B4E1L5 (cDNA FLJ51601, highly similar to Interferon-induced guanylate-binding protein 1), Homo sapiens

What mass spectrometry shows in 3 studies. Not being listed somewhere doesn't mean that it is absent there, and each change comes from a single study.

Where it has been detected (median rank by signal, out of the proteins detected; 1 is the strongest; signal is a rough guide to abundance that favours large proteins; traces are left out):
- meninges — rank 1400 of 2400 (1 study)
- EBC-1 cells — rank 3400 of 7100 (1 study)
- HMC3 cells — rank 4500 of 8200 (1 study)